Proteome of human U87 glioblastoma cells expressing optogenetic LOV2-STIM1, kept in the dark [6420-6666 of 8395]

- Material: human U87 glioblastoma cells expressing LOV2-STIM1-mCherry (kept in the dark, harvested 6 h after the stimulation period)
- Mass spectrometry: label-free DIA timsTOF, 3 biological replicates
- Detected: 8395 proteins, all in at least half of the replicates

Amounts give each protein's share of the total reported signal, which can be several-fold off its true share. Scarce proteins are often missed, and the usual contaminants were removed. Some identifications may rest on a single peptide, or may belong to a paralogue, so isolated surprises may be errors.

symbol	protein id	description	abundance (ppm)
TGIF1	Q15583	Homeobox protein TGIF1	12
EPC2	Q52LR7	Enhancer of polycomb homolog 2	12
TIAM1	Q13009	Rho guanine nucleotide exchange factor TIAM1	12
ENOX2	Q16206	Ecto-NOX disulfide-thiol exchanger 2	12
TSEN2	Q8NCE0	tRNA-splicing endonuclease subunit Sen2	12
CCDC91	Q7Z6B0	Coiled-coil domain-containing protein 91	12
CDC45	O75419	Cell division control protein 45 homolog	12
TMEM230	Q96A57	Transmembrane protein 230	12
USP20	Q9Y2K6	Ubiquitin carboxyl-terminal hydrolase 20	12
PRR12	Q9ULL5	Proline-rich protein 12	12
COMMD7	Q86VX2	COMM domain-containing protein 7	12
BRIP1	Q9BX63	Fanconi anemia group J protein	12
PIAS4	Q8N2W9	E3 SUMO-protein ligase PIAS4	12
GINM1	Q9NU53	Glycoprotein integral membrane protein 1	12
NEDD1	Q8NHV4	Protein NEDD1	12
PLPP1	O14494	Phospholipid phosphatase 1	12
ZKSCAN1	P17029	Zinc finger protein with KRAB and SCAN domains 1	12
CHST10	O43529	Carbohydrate sulfotransferase 10	12
SCAI	Q8N9R8	Protein SCAI	12
HUS1	O60921	Checkpoint protein HUS1	12
GALNT5	Q7Z7M9	Polypeptide N-acetylgalactosaminyltransferase 5	12
GBA2	Q9HCG7	Non-lysosomal glucosylceramidase	12
SLC27A3	Q5K4L6	Long-chain fatty acid transport protein 3	12
MGAT5	Q09328	Alpha-1,6-mannosylglycoprotein 6-beta-N-acetylglucosaminyltransferase A	12
FAAP24	Q9BTP7	Fanconi anemia core complex-associated protein 24	12
ELOA	Q14241	Elongin-A	12
SIPA1L3	O60292	Signal-induced proliferation-associated 1-like protein 3	12
HMG20B	Q9P0W2	SWI/SNF-related matrix-associated actin-dependent regulator of chromatin subfamily E member 1-related	12
KAT5	Q92993	Histone acetyltransferase KAT5	12
GUCY1B1	Q02153	Guanylate cyclase soluble subunit beta-1	12
ADAMTS1	Q9UHI8	A disintegrin and metalloproteinase with thrombospondin motifs 1	12
IL1R1	P14778	Interleukin-1 receptor type 1	12
ZHX2	Q9Y6X8	Zinc fingers and homeoboxes protein 2	12
ZNF451	Q9Y4E5	E3 SUMO-protein ligase ZNF451	12
PLD2	O14939	Phospholipase D2	12
NAPEPLD	Q6IQ20	N-acyl-phosphatidylethanolamine-hydrolyzing phospholipase D	12
TWNK	Q96RR1	Twinkle mtDNA helicase	12
CLEC11A	Q9Y240	C-type lectin domain family 11 member A	12
MYH10	P35580	Myosin-10	12
ZCCHC7	Q8N3Z6	Zinc finger CCHC domain-containing protein 7	12
ERCC1	P07992	DNA excision repair protein ERCC-1	12
DSN1	Q9H410	Kinetochore-associated protein DSN1 homolog	12
CBLB	Q13191	E3 ubiquitin-protein ligase CBL-B	12
HECW2	Q9P2P5	E3 ubiquitin-protein ligase HECW2	12
CDK16	Q00536	Cyclin-dependent kinase 16	12
ZNF444	Q8N0Y2	Zinc finger protein 444	12
NEK6	Q9HC98	Serine/threonine-protein kinase Nek6	12
LOXL1	Q08397	Lysyl oxidase homolog 1	12
MTIF3	Q9H2K0	Translation initiation factor IF-3, mitochondrial	12
FIRRM	Q9NSG2	FIGNL1-interacting regulator of recombination and mitosis	12
CNNM4	Q6P4Q7	Metal transporter CNNM4	12
SLC30A5	Q8TAD4	Proton-coupled zinc antiporter SLC30A5	12
MEST	Q5EB52	Mesoderm-specific transcript homolog protein	12
HMBOX1	Q6NT76	Homeobox-containing protein 1	12
ANK1	P16157	Ankyrin-1	12
METTL18	O95568	Histidine protein methyltransferase 1 homolog	12
ATP11B	Q9Y2G3	Phospholipid-transporting ATPase IF	12
TNS2	Q63HR2	Tensin-2	12
BRWD1	Q9NSI6	Bromodomain and WD repeat-containing protein 1	12
FAM20C	Q8IXL6	Extracellular serine/threonine protein kinase FAM20C	12
BANP	Q8N9N5	Protein BANP	12
ARG2	P78540	Arginase-2, mitochondrial	12
DESI1	Q6ICB0	Desumoylating isopeptidase 1	12
CASP8AP2	Q9UKL3	CASP8-associated protein 2	12
ERMP1	Q7Z2K6	Endoplasmic reticulum metallopeptidase 1	12
RAI1	Q7Z5J4	Retinoic acid-induced protein 1	12
BCAS4	Q8TDM0	Breast carcinoma-amplified sequence 4	12
DNAJC21	Q5F1R6	DnaJ homolog subfamily C member 21	12
IL36B	Q9NZH7	Interleukin-36 beta	12
KDM5B	Q9UGL1	Lysine-specific demethylase 5B	12
GID4	Q8IVV7	Glucose-induced degradation protein 4 homolog	12
DET1	Q7L5Y6	DET1 homolog	12
PPP2R3A	Q06190	Serine/threonine-protein phosphatase 2A regulatory subunit B'' subunit alpha	12
TBC1D24	Q9ULP9	TBC1 domain family member 24	12
PAGR1	Q9BTK6	PAXIP1-associated glutamate-rich protein 1	12
NRG1	Q02297	Pro-neuregulin-1, membrane-bound isoform	12
MMP3	P08254	Stromelysin-1	12
USP42	Q9H9J4	Ubiquitin carboxyl-terminal hydrolase 42	12
FRMD5	Q7Z6J6	FERM domain-containing protein 5	12
CHST3	Q7LGC8	Carbohydrate sulfotransferase 3	12
ARHGAP11A	Q6P4F7	Rho GTPase-activating protein 11A	12
AREL1	O15033	Apoptosis-resistant E3 ubiquitin protein ligase 1	12
POMK	Q9H5K3	Protein O-mannose kinase	12
NPTXR	O95502	Neuronal pentraxin receptor	12
LY96	Q9Y6Y9	Lymphocyte antigen 96	12
TAF5L	O75529	TAF5-like RNA polymerase II p300/CBP-associated factor-associated factor 65 kDa subunit 5L	12
C3orf38	Q5JPI3	Uncharacterized protein C3orf38	12
SREBF2	Q12772	Sterol regulatory element-binding protein 2	12
GRAMD1A	Q96CP6	Protein Aster-A	12
ALG6	Q9Y672	Dolichyl pyrophosphate Man9GlcNAc2 alpha-1,3-glucosyltransferase	12
VPS13D	Q5THJ4	Intermembrane lipid transfer protein VPS13D	12
KATNB1	Q9BVA0	Katanin p80 WD40 repeat-containing subunit B1	12
TTC8	Q8TAM2	Tetratricopeptide repeat protein 8	12
NUF2	Q9BZD4	Kinetochore protein Nuf2	12
KRT19	P08727	Keratin, type I cytoskeletal 19	12
DNAJC15	Q9Y5T4	DnaJ homolog subfamily C member 15	12
SIRT7	Q9NRC8	NAD-dependent protein deacetylase sirtuin-7	12
TADA1	Q96BN2	Transcriptional adapter 1	12
ZNHIT2	Q9UHR6	Zinc finger HIT domain-containing protein 2	12
DALRD3	Q5D0E6	DALR anticodon-binding domain-containing protein 3	12
ADCK1	Q86TW2	AarF domain-containing protein kinase 1	12
MMACHC	Q9Y4U1	Cyanocobalamin reductase / alkylcobalamin dealkylase	12
RABIF	P47224	Guanine nucleotide exchange factor MSS4	12
CERCAM	Q5T4B2	Inactive glycosyltransferase 25 family member 3	12
KCTD17	Q8N5Z5	BTB/POZ domain-containing protein KCTD17	12
ZNHIT6	Q9NWK9	Box C/D snoRNA protein 1	12
LATS1	O95835	Serine/threonine-protein kinase LATS1	12
TAF9B	Q9HBM6	Transcription initiation factor TFIID subunit 9B	12
TBX15	Q96SF7	T-box transcription factor TBX15	12
KIAA0319L	Q8IZA0	Dyslexia-associated protein KIAA0319-like protein	12
KNL1	Q8NG31	Outer kinetochore KNL1 complex subunit KNL1	12
TEFM	Q96QE5	Transcription elongation factor, mitochondrial	12
MFAP3	P55082	Microfibril-associated glycoprotein 3	12
RAD54L2	Q9Y4B4	Helicase ARIP4	11
C5orf22	Q49AR2	UPF0489 protein C5orf22	11
TMEM223	A0PJW6	Transmembrane protein 223	11
MRPL52	Q86TS9	Large ribosomal subunit protein mL52	11
HELZ	P42694	Probable helicase with zinc finger domain	11
SCML2	Q9UQR0	Sex comb on midleg-like protein 2	11
ENTPD7	Q9NQZ7	Ectonucleoside triphosphate diphosphohydrolase 7	11
PPCS	Q9HAB8	Phosphopantothenate--cysteine ligase	11
RHBDF2	Q6PJF5	Inactive rhomboid protein 2	11
VSTM4	Q8IW00	V-set and transmembrane domain-containing protein 4	11
ZBTB38	Q8NAP3	Zinc finger and BTB domain-containing protein 38	11
ING5	Q8WYH8	Inhibitor of growth protein 5	11
PDP2	Q9P2J9	[Pyruvate dehydrogenase [acetyl-transferring]]-phosphatase 2, mitochondrial	11
PRKRIP1	Q9H875	PRKR-interacting protein 1	11
GGA3	Q9NZ52	ADP-ribosylation factor-binding protein GGA3	11
SLC35G2	Q8TBE7	Solute carrier family 35 member G2	11
GFER	P55789	FAD-linked sulfhydryl oxidase ALR	11
SUV39H2	Q9H5I1	Histone-lysine N-methyltransferase SUV39H2	11
USP3	Q9Y6I4	Ubiquitin carboxyl-terminal hydrolase 3	11
CDK10	Q15131	Cyclin-dependent kinase 10	11
ZFAND1	Q8TCF1	AN1-type zinc finger protein 1	11
PIMREG	Q9BSJ6	Protein PIMREG	11
TMEM126B	Q8IUX1	Complex I assembly factor TMEM126B, mitochondrial	11
BCR	P11274	Breakpoint cluster region protein	11
ERCC6	Q03468	DNA excision repair protein ERCC-6	11
OGG1	O15527	N-glycosylase/DNA lyase	11
FLRT2	O43155	Leucine-rich repeat transmembrane protein FLRT2	11
HLA-DMB	P28068	HLA class II histocompatibility antigen, DM beta chain	11
DGKZ	Q13574	Diacylglycerol kinase zeta	11
PIK3R2	O00459	Phosphatidylinositol 3-kinase regulatory subunit beta	11
C9orf40	Q8IXQ3	Uncharacterized protein C9orf40	11
EIF4ENIF1	Q9NRA8	Eukaryotic translation initiation factor 4E transporter	11
SGO1	Q5FBB7	Shugoshin 1	11
HOMER2	Q9NSB8	Homer protein homolog 2	11
WASF1	Q92558	Actin-binding protein WASF1	11
HAUS1	Q96CS2	HAUS augmin-like complex subunit 1	11
RGP1	Q92546	RAB6A-GEF complex partner protein 2	11
VPS36	Q86VN1	Vacuolar protein-sorting-associated protein 36	11
PTPN22	Q9Y2R2	Tyrosine-protein phosphatase non-receptor type 22	11
DHRS9	Q9BPW9	Dehydrogenase/reductase SDR family member 9	11
BLTP2	Q14667	Bridge-like lipid transfer protein family member 2	11
BARD1	Q99728	BRCA1-associated RING domain protein 1	11
ARID4A	P29374	AT-rich interactive domain-containing protein 4A	11
POC5	Q8NA72	Centrosomal protein POC5	11
RAB36	O95755	Ras-related protein Rab-36	11
CREB3L1	Q96BA8	Cyclic AMP-responsive element-binding protein 3-like protein 1	11
POLR2M	P0CAP2	DNA-directed RNA polymerase II subunit GRINL1A	11
ZCCHC10	Q8TBK6	Zinc finger CCHC domain-containing protein 10	11
KBTBD2	Q8IY47	Kelch repeat and BTB domain-containing protein 2	11
ZNF532	Q9HCE3	Zinc finger protein 532	11
DMAC2	Q9NW81	Distal membrane-arm assembly complex protein 2	11
DOCK9	Q9BZ29	Dedicator of cytokinesis protein 9	11
KIF21A	Q7Z4S6	Kinesin-like protein KIF21A	11
UBR2	Q8IWV8	E3 ubiquitin-protein ligase UBR2	11
F13A1	P00488	Coagulation factor XIII A chain	11
FAM117B	Q6P1L5	Protein FAM117B	11
KLHL36	Q8N4N3	Kelch-like protein 36	11
PDGFC	Q9NRA1	Platelet-derived growth factor C	11
MORF4L2	Q15014	Mortality factor 4-like protein 2	11
AMMECR1	Q9Y4X0	Nuclear protein AMMECR1	11
NEK4	P51957	Serine/threonine-protein kinase Nek4	11
KAT2A	Q92830	Histone acetyltransferase KAT2A	11
DNLZ	Q5SXM8	DNL-type zinc finger protein	11
HAUS3	Q68CZ6	HAUS augmin-like complex subunit 3	11
SBF2	Q86WG5	Myotubularin-related protein 13	11
OTULINL	Q9NUU6	Inactive ubiquitin thioesterase OTULINL	11
MLH3	Q9UHC1	DNA mismatch repair protein Mlh3	11
XPA	P23025	DNA repair protein complementing XP-A cells	11
SHISA4	Q96DD7	Protein shisa-4	11
CFAP97	Q9P2B7	Cilia- and flagella-associated protein 97	11
BCL9L	Q86UU0	B-cell CLL/lymphoma 9-like protein	11
KMT2B	Q9UMN6	Histone-lysine N-methyltransferase 2B	11
SLC25A51	Q9H1U9	Mitochondrial nicotinamide adenine dinucleotide transporter SLC25A51	11
HSPBAP1	Q96EW2	HSPB1-associated protein 1	11
TRIM59	Q8IWR1	Tripartite motif-containing protein 59	11
CENPP	Q6IPU0	Centromere protein P	11
TGFBRAP1	Q8WUH2	Transforming growth factor-beta receptor-associated protein 1	11
OGFOD2	Q6N063	2-oxoglutarate and iron-dependent oxygenase domain-containing protein 2	11
TMEM165	Q9HC07	Putative divalent cation/proton antiporter TMEM165	11
FSAF1	Q8NDD1	40S small subunit processome assembly factor 1	11
TINF2	Q9BSI4	TERF1-interacting nuclear factor 2	11
TLE3	Q04726	Transducin-like enhancer protein 3	11
HMGN4	O00479	High mobility group nucleosome-binding domain-containing protein 4	11
HDAC3	O15379	Histone deacetylase 3	11
ITPRIPL2	Q3MIP1	Inositol 1,4,5-trisphosphate receptor-interacting protein-like 2	11
FLVCR1	Q9Y5Y0	Choline/ethanolamine transporter FLVCR1	11
BHLHE40	O14503	Class E basic helix-loop-helix protein 40	11
VEPH1	Q14D04	Ventricular zone-expressed PH domain-containing protein homolog 1	11
ANAPC13	Q9BS18	Anaphase-promoting complex subunit 13	11
RASSF1	Q9NS23	Ras association domain-containing protein 1	11
ZNF574	Q6ZN55	Zinc finger protein 574	11
SUPT20H	Q8NEM7	Transcription factor SPT20 homolog	11
RPUSD4	Q96CM3	Pseudouridylate synthase RPUSD4, mitochondrial	11
ANKRD26	Q9UPS8	Ankyrin repeat domain-containing protein 26	11
TUSC1	Q2TAM9	Tumor suppressor candidate gene 1 protein	11
RFWD3	Q6PCD5	E3 ubiquitin-protein ligase RFWD3	11
TMEM62	Q0P6H9	Transmembrane protein 62	11
LIN37	Q96GY3	Protein lin-37 homolog	11
ZNF446	Q9NWS9	Zinc finger protein 446	11
GPNMB	Q14956	Transmembrane glycoprotein NMB	11
DOLPP1	Q86YN1	Dolichyldiphosphatase 1	11
PLSCR3	Q9NRY6	Phospholipid scramblase 3	11
STX1A	Q16623	Syntaxin-1A	11
TCTN3	Q6NUS6	Tectonic-3	11
LRCH4	O75427	Leucine-rich repeat and calponin homology domain-containing protein 4	11
SENP7	Q9BQF6	Sentrin-specific protease 7	11
PINX1	Q96BK5	PIN2/TERF1-interacting telomerase inhibitor 1	11
TRAPPC9	Q96Q05	Trafficking protein particle complex subunit 9	11
EYA3	Q99504	Protein phosphatase EYA3	11
EMSY	Q7Z589	BRCA2-interacting transcriptional repressor EMSY	11
AKTIP	Q9H8T0	AKT-interacting protein	11
TYW3	Q6IPR3	tRNA wybutosine-synthesizing protein 3 homolog	11
NR2C2	P49116	Nuclear receptor subfamily 2 group C member 2	11
FAM171A1	Q5VUB5	Protein FAM171A1	11
ARHGAP26	Q9UNA1	Rho GTPase-activating protein 26	11
APLF	Q8IW19	Aprataxin and PNK-like factor	11
IGFBP7	Q16270	Insulin-like growth factor-binding protein 7	11
RARA	P10276	Retinoic acid receptor alpha	11
TOMM7	Q9P0U1	Mitochondrial import receptor subunit TOM7 homolog	11
RBFA	Q8N0V3	Putative ribosome-binding factor A, mitochondrial	11
VWA5A	O00534	von Willebrand factor A domain-containing protein 5A	11
DDHD2	O94830	Triacylglycerol hydrolase DDHD2	11
CHCHD6	Q9BRQ6	MICOS complex subunit MIC25	11
DNAJC5	Q9H3Z4	DnaJ homolog subfamily C member 5	11
ARHGEF28	Q8N1W1	Rho guanine nucleotide exchange factor 28	11
MUS81	Q96NY9	Structure-specific endonuclease subunit MUS81	11
CEP89	Q96ST8	Centrosomal protein of 89 kDa	11
RHOB	P62745	Rho-related GTP-binding protein RhoB	11
PLEKHF2	Q9H8W4	Pleckstrin homology domain-containing family F member 2	11
HAUS2	Q9NVX0	HAUS augmin-like complex subunit 2	11
PRKD3	O94806	Serine/threonine-protein kinase D3	11
ACTR5	Q9H9F9	Actin-related protein 5	11
PRMT6	Q96LA8	Protein arginine N-methyltransferase 6	11
R3HCC1L	Q7Z5L2	Coiled-coil domain-containing protein R3HCC1L	11